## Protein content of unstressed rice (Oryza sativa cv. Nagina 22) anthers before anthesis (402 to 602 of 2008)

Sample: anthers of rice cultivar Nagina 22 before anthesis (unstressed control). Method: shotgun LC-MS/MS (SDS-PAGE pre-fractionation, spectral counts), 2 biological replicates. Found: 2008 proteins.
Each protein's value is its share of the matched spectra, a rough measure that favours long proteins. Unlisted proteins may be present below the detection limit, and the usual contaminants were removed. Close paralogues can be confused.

* PAA1 (Proteasome subunit alpha type-6); 650 ppm
* NSF (Vesicle-fusing ATPase); 650 ppm
* AGD2 (Probable LL-diaminopimelate aminotransferase, chloroplastic); 650 ppm
* LOC_Os11g33330 (peptidase, M24 family protein, putative, expressed); 650 ppm
* LOC_Os02g06700.2 (ribosomal protein, putative, expressed); 650 ppm
* LOC_Os02g50174.1 (caleosin related protein, putative, expressed); 650 ppm
* LOC_Os09g29070.1 (glucose-6-phosphate isomerase, putative, expressed); 650 ppm
* LOC_Os03g16980 (NAD dependent epimerase/dehydratase family domain containing protein, expressed); 650 ppm
* LOC_Os05g48240.1 (dynamin family protein, putative, expressed); 650 ppm
* LOC_Os05g05470.1 (T-complex protein, putative, expressed); 610 ppm
* LOC_Os11g11710 (expressed protein); 610 ppm
* LOC_Os12g30540 (ubiquitin carboxyl-terminal hydrolase, putative, expressed); 610 ppm
* LOC_Os07g41750.1 (40S ribosomal protein S3-1, putative, expressed); 610 ppm
* LOC_Os05g46290.1 (T-complex protein, putative, expressed); 610 ppm
* LOC_Os02g46520.1 (hydrolase, putative, expressed); 610 ppm
* LOC_Os09g23160.2 (annexin, putative, expressed); 610 ppm
* LOC_Os09g16910.3 (cysteine desulfurase 1, mitochondrial precursor, putative, expressed); 610 ppm
* EXPB10 (Expansin-B10); 610 ppm
* LOC_Os01g71230.2 (nascent polypeptide-associated complex subunit alpha-like protein 3, putative, expressed); 610 ppm
* LOC_Os01g51410.1 (glycine dehydrogenase, putative, expressed); 610 ppm
* LOC_Os05g23860.1 (rab GDP dissociation inhibitor alpha, putative, expressed); 610 ppm
* BIP103 (Proton pump-interactor BIP103); 610 ppm
* TCTP (Translationally-controlled tumor protein homolog); 610 ppm
* LOC_Os09g39780.2 (peptidyl-prolyl cis-trans isomerase, putative, expressed); 610 ppm
* SEC10 (Exocyst complex component 5); 610 ppm
* LOC_Os12g44010 (purple acid phosphatase precursor, putative, expressed); 610 ppm
* LOC_Os11g21990 (expressed protein); 610 ppm
* Os05g0155601 (Importin subunit alpha-1b); 610 ppm
* PL10B (DEAD-box ATP-dependent RNA helicase 52B); 610 ppm
* Os05g0574000 (Phospholipase A1-II 6); 610 ppm
* LOC_Os04g10360.1 (OsSub40 - Putative Subtilisin homologue, expressed); 610 ppm
* GA2OX1 (Gibberellin 2-beta-dioxygenase 1); 610 ppm
* LOC_Os01g74650.3 (cysteine synthase, mitochondrial precursor, putative, expressed); 610 ppm
* LOC_Os10g21268.1 (ribulose bisphosphate carboxylase large chain precursor, putative, expressed); 610 ppm
* LOC_Os04g34450.1 (expressed protein); 610 ppm
* LOC_Os06g13050.1 (peroxidase family protein, expressed); 610 ppm
* LOC_Os04g40310.2 (dehydrogenase, putative, expressed); 610 ppm
* LOC_Os03g58204.1 (ribosomal protein L4, putative, expressed); 610 ppm
* LOC_Os08g42560.1 (tRNA synthetase class II core domain containing protein, expressed); 610 ppm
* LOC_Os07g45090.1 (NADH-ubiquinone oxidoreductase 51 kDa subunit, mitochondrial precursor, putative, expressed); 610 ppm
* LOC_Os11g08820 (expressed protein); 610 ppm
* LOC_Os01g27750.1 (bifunctional 3-dehydroquinate dehydratase/shikimate dehydrogenase,chloroplast precursor, putative, expressed); 610 ppm
* BGLU7 (Beta-glucosidase 7); 610 ppm
* LOC_Os04g33150.1 (desiccation-related protein PCC13-62 precursor, putative, expressed); 580 ppm
* LOC_Os08g08110.1 (diacylglycerol kinase, putative, expressed); 570 ppm
* LOC_Os06g38510.2 (pectate lyase precursor, putative, expressed); 570 ppm
* LOC_Os01g07910.1 (NADH-cytochrome b5 reductase, putative, expressed); 570 ppm
* LOC_Os06g36700.1 (T-complex protein, putative, expressed); 570 ppm
* LOC_Os08g36150.1 (activator of 90 kDa heat shock protein ATPase homolog, putative, expressed); 570 ppm
* LOC_Os03g48850 (valyl-tRNA synthetase, putative, expressed); 570 ppm
* LOC_Os02g53060.1 (peptidase, T1 family, putative, expressed); 570 ppm
* UGD4 (UDP-glucose 6-dehydrogenase 4); 570 ppm
* Os08g0327400 (Enoyl-[acyl-carrier-protein] reductase [NADH] 1, chloroplastic); 570 ppm
* RCABP89 (Chlorophyll a-b binding protein, chloroplastic); 570 ppm
* LOC_Os06g43850.1 (ATP synthase F1, delta subunit family protein, putative, expressed); 570 ppm
* LOC_Os06g39344.1 (enoyl-CoA hydratase/isomerase family protein, putative, expressed); 570 ppm
* LOC_Os03g10640 (calcium-transporting ATPase, plasma membrane-type, putative, expressed); 570 ppm
* Os11g0174000 (Coatomer subunit beta-1); 570 ppm
* LOC_Os04g40730.1 (oxidoreductase, short chain dehydrogenase/reductase family, putative, expressed); 570 ppm
* LOC_Os03g52870 (WD-40 repeat family protein, putative, expressed); 570 ppm
* LOC_Os12g43600 (RNA recognition motif containing protein, expressed); 570 ppm
* LOC_Os03g29180 (ubiquinone biosynthesis protein COQ9, mitochondrial precursor, putative, expressed); 570 ppm
* LOC_Os11g03730 (alpha-N-arabinofuranosidase A, putative, expressed); 570 ppm
* RIC1 (Ras-related protein RIC1); 570 ppm
* GSA (Glutamate-1-semialdehyde 2,1-aminomutase, chloroplastic); 570 ppm
* GLN1-2 (Glutamine synthetase cytosolic isozyme 1-2); 570 ppm
* LOC_Os11g32260 (lysosomal alpha-mannosidase precursor, putative, expressed); 570 ppm
* UGD2 (UDP-glucose 6-dehydrogenase 2); 570 ppm
* LOC_Os06g10810.1 (phosphate carrier protein, mitochondrial precursor, putative, expressed); 570 ppm
* LOC_Os01g12660.1 (AAA-type ATPase family protein, putative, expressed); 570 ppm
* PRXIIC (Peroxiredoxin-2C); 570 ppm
* Os06g0698300 (Probable protein phosphatase 2C 59); 570 ppm
* LOC_Os02g45530.1 (HOTHEAD precursor, putative, expressed); 570 ppm
* LOC_Os01g03510.1 (WD domain, G-beta repeat domain containing protein, expressed); 570 ppm
* LOC_Os03g50510 (threonine dehydratase biosynthetic, chloroplast precursor, putative, expressed); 570 ppm
* LOC_Os06g06030.1 (peptidase, T1 family, putative, expressed); 570 ppm
* LOC_Os01g27520.1 (tRNA synthetases class II domain containing protein, expressed); 570 ppm
* LOC_Os11g11730 (cell wall adhesin, putative, expressed); 570 ppm
* PURA1 (Adenylosuccinate synthetase 1, chloroplastic); 570 ppm
* LOC_Os07g47120.1 (beta-amylase, putative, expressed); 570 ppm
* LOC_Os07g38760.1 (HEAT repeat family protein, putative, expressed); 570 ppm
* GRXS11 (Monothiol glutaredoxin-S11); 570 ppm
* SUS1 (Sucrose synthase 1); 570 ppm
* LOC_Os06g48640.3 (proteasome/cyclosome repeat containing protein, expressed); 570 ppm
* LOC_Os01g23610.1 (dihydrolipoyl dehydrogenase, putative, expressed); 570 ppm
* LOC_Os03g50520 (dynamin family protein, putative, expressed); 570 ppm
* LOC_Os06g29350.1 (myosin, putative, expressed); 570 ppm
* ADK-B (Adenylate kinase 4); 540 ppm
* UAH (Ureidoglycolate hydrolase); 540 ppm
* LOC_Os05g01450.1 (eukaryotic translation initiation factor 3 subunit F, putative, expressed); 540 ppm
* LOC_Os05g04380.2 (peroxidase precursor, putative, expressed); 540 ppm
* LOC_Os09g02700.1 (polyadenylate-binding protein, putative, expressed); 540 ppm
* COI2 (Coronatine-insensitive protein homolog 2); 540 ppm
* LOC_Os04g42920.1 (dehydrogenase, putative, expressed); 540 ppm
* LOC_Os01g65790.1 (pectinesterase, putative, expressed); 540 ppm
* LOC_Os08g18110.1 (alpha-soluble NSF attachment protein, putative, expressed); 540 ppm
* LOC_Os05g05320.1 (PPR repeat domain containing protein, putative, expressed); 540 ppm
* ARG1 (Arginase 1, mitochondrial); 540 ppm
* LOC_Os02g37000.1 (mitochondrial prohibitin complex protein 1, putative, expressed); 540 ppm
* CLPB3 (Chaperone protein ClpB3, mitochondrial); 540 ppm
* LOC_Os02g05340.1 (proteasome/cyclosome repeat containing protein, expressed); 540 ppm
* LOC_Os02g38210.1 (elongation factor Tu, putative, expressed); 540 ppm
* AGPL4 (Glucose-1-phosphate adenylyltransferase large subunit 4, chloroplastic/amyloplastic); 540 ppm
* CARB (Carbamoyl phosphate synthase arginine-specific large chain, chloroplastic); 540 ppm
* LOC_Os11g48040 (mitochondrial carrier protein, putative, expressed); 530 ppm
* LOC_Os02g30100.1 (cytochrome P450, putative, expressed); 530 ppm
* LOC_Os04g38600.3 (glyceraldehyde-3-phosphate dehydrogenase, putative, expressed); 530 ppm
* PDC2 (Pyruvate decarboxylase 2); 530 ppm
* PAE1 (Proteasome subunit alpha type-5); 530 ppm
* FLO7 (2-oxoadipate dioxygenase/decarboxylase, chloroplastic/amyloplastic); 530 ppm
* LOC_Os06g34690.1 (T-complex protein, putative, expressed); 530 ppm
* LOC_Os03g39000 (inositol-1-monophosphatase, putative, expressed); 530 ppm
* LOC_Os06g05860.1 (6-phosphofructokinase, putative, expressed); 530 ppm
* LOC_Os01g62950.1 (ras-related protein, putative, expressed); 530 ppm
* LOC_Os02g10300.1 (polygalacturonase, putative, expressed); 530 ppm
* LOC_Os04g32960.1 (TUDOR protein with multiple SNc domains, putative, expressed); 530 ppm
* LOC_Os11g13890 (chlorophyll A-B binding protein, putative, expressed); 530 ppm
* LOC_Os06g45360.1 (peptidase, M24 family protein, putative, expressed); 530 ppm
* LOC_Os03g63430 (proteasome subunit, putative, expressed); 530 ppm
* LOC_Os09g33480.1 (DAG protein, chloroplast precursor, putative, expressed); 530 ppm
* YUCCA4 (Indole-3-pyruvate monooxygenase YUCCA4); 530 ppm
* API5 (Apoptosis inhibitor 5-like protein API5); 530 ppm
* LOC_Os02g02870.1 (glycine-rich protein 2, putative, expressed); 530 ppm
* LOC_Os02g14110.1 (aminotransferase, classes I and II, domain containing protein, expressed); 530 ppm
* RIC2 (Ras-related protein RIC2); 530 ppm
* LOC_Os04g42600.1 (polyadenylate-binding protein, putative, expressed); 530 ppm
* LOC_Os04g36700.1 (proteasome subunit, putative, expressed); 530 ppm
* LKHA4 (Leucine aminopeptidase); 530 ppm
* SPP2 (Sucrose-phosphatase 2); 530 ppm
* SPP1 (Probable sucrose-phosphatase 1); 530 ppm
* AGPS2 (Glucose-1-phosphate adenylyltransferase small subunit 2, chloroplastic/amyloplastic/cytosolic); 530 ppm
* Os05g0567100 (Aspartic proteinase oryzasin-1); 530 ppm
* LOC_Os01g46380.1 (ketol-acid reductoisomerase, chloroplast precursor, putative, expressed); 530 ppm
* LOC_Os07g40800.1 (PPR repeat domain containing protein, putative, expressed); 530 ppm
* LOC_Os02g11050.1 (26S protease regulatory subunit, putative, expressed); 530 ppm
* LOC_Os05g48980.1 (ras-related protein, putative, expressed); 530 ppm
* LOC_Os12g13320 (argininosuccinate synthase, chloroplast precursor, putative, expressed); 530 ppm
* Os03g0586800 (Lysine--tRNA ligase); 530 ppm
* GRC2 (Glutathione reductase, cytosolic); 530 ppm
* LOC_Os02g37590.1 (glycerophosphoryl diester phosphodiesterase family protein, putative, expressed); 530 ppm
* LOC_Os02g52860.1 (phosphate carrier protein, mitochondrial precursor, putative, expressed); 530 ppm
* LOC_Os05g47640.1 (threonine synthase, chloroplast precursor, putative, expressed); 530 ppm
* MPK17 (Mitogen-activated protein kinase 17); 530 ppm
* LOC_Os02g37420.1 (ras-related protein, putative, expressed); 530 ppm
* Os06g0662900 (Pollen allergen Ory s 2-A); 530 ppm
* TOC75 (Protein TOC75, chloroplastic); 530 ppm
* LOC_Os03g55090 (alpha-glucan phosphorylast isozyme, putative, expressed); 530 ppm
* Cht7 (Chitinase 7); 530 ppm
* LOC_Os02g50550.1 (dynamin, putative, expressed); 500 ppm
* LOC_Os12g06840 (ATEXO70C2, putative, expressed); 500 ppm
* LOC_Os11g16350 (expressed protein); 500 ppm
* LOC_Os12g17310 (prefoldin, putative, expressed); 500 ppm
* LOC_Os03g57340 (chaperone protein dnaJ, putative, expressed); 500 ppm
* LOC_Os08g12520.1 (expressed protein); 500 ppm
* LOC_Os12g17910 (T-complex protein, putative, expressed); 500 ppm
* LOC_Os04g54850.1 (pectinesterase, putative, expressed); 500 ppm
* LOC_Os02g03260.3 (3-isopropylmalate dehydratase large subunit 2, putative, expressed); 500 ppm
* LOC_Os09g06230.1 (serine/threonine-protein kinase 16, putative, expressed); 500 ppm
* SODA (Superoxide dismutase [Mn], mitochondrial); 500 ppm
* Os12g0632700 (Malate dehydrogenase, glyoxysomal); 500 ppm
* LOC_Os05g28510.1 (importin subunit beta, putative, expressed); 500 ppm
* LOC_Os12g21798 (40S ribosomal protein S3a, putative, expressed); 500 ppm
* Smt1-1 (Cycloartenol-C-24-methyltransferase 1); 500 ppm
* LOC_Os05g07030.2 (arginyl-tRNA synthetase, putative, expressed); 500 ppm
* LOC_Os03g61600 (phosphoribosylformylglycinamidine synthase, putative, expressed); 500 ppm
* LOC_Os01g14580.1 (dehydrogenase, putative, expressed); 500 ppm
* LOC_Os06g08310.1 (plasma membrane ATPase, putative, expressed); 500 ppm
* BAS1 (2-Cys peroxiredoxin BAS1, chloroplastic); 500 ppm
* TOM20 (Probable mitochondrial import receptor subunit TOM20); 500 ppm
* LOC_Os06g35470.1 (L1P family of ribosomal proteins domain containing protein, expressed); 500 ppm
* LOC_Os04g14790.1 (FAD dependent oxidoreductase domain containing protein, expressed); 500 ppm
* LOC_Os10g25130 (aminotransferase, classes I and II, domain containing protein, expressed); 500 ppm
* LOC_Os12g03470 (alpha-N-arabinofuranosidase A, putative, expressed); 500 ppm
* LOC_Os04g51630.2 (60S ribosomal protein L7, putative, expressed); 500 ppm
* LOC_Os04g08350.2 (cysteine synthase, chloroplast/chromoplast precursor, putative, expressed); 500 ppm
* LOC_Os08g34210.1 (aldehyde dehydrogenase, putative, expressed); 500 ppm
* LOC_Os09g15790.1 (ras-related protein, putative, expressed); 500 ppm
* LOC_Os08g39550.1 (polygalacturonase inhibitor 2 precursor, putative, expressed); 500 ppm
* LOC_Os01g69130.2 (dynamin family protein, putative, expressed); 500 ppm
* LOC_Os06g45590.1 (glyceraldehyde-3-phosphate dehydrogenase, putative, expressed); 500 ppm
* LOC_Os07g16970.1 (rab GDP dissociation inhibitor alpha, putative, expressed); 500 ppm
* LOC_Os01g37837.1 (seryl-tRNA synthetase, putative, expressed); 500 ppm
* LOC_Os03g17310 (calcium-transporting ATPase, endoplasmic reticulum-type, putative, expressed); 500 ppm
* Os07g0555200 (Eukaryotic translation initiation factor 4G); 500 ppm
* LOC_Os12g10570 (ATP synthase subunit beta, putative, expressed); 500 ppm
* CAD1 (Probable cinnamyl alcohol dehydrogenase 1); 500 ppm
* Os04g0499300 (Eukaryotic translation initiation factor isoform 4G-1); 490 ppm
* LOC_Os12g35360 (vesicle tethering family protein, putative, expressed); 490 ppm
* LOC_Os01g51754.1 (alpha-amylase precursor, putative, expressed); 490 ppm
* LOC_Os03g27260 (40S ribosomal protein S6, putative, expressed); 490 ppm
* RCS3 (Cysteine synthase); 490 ppm
* LOC_Os11g46230.2 (tetratricopeptide repeat domain containing protein, expressed); 490 ppm
* CAM1-1 (Calmodulin-1); 460 ppm
* LOC_Os09g34190.1 (acyl-coenzyme A thioesterase 10, mitochondrial precursor, putative, expressed); 460 ppm
* LOC_Os07g06950.1 (ubiquitin carboxyl-terminal hydrolase, putative, expressed); 460 ppm
* GRXC6 (Glutaredoxin-C6); 460 ppm
* LOC_Os04g55660.1 (GDSL-like lipase/acylhydrolase, putative, expressed); 460 ppm
* LOC_Os10g35010 (ATTIC110/TIC110, putative, expressed); 460 ppm
* LOC_Os04g39150.1 (pathogenesis-related Bet v I family protein, putative, expressed); 460 ppm
* LYSA (Probable diaminopimelate decarboxylase, chloroplastic); 460 ppm
* LOC_Os12g08170 (2-oxo acid dehydrogenases acyltransferase domain containing protein, expressed); 460 ppm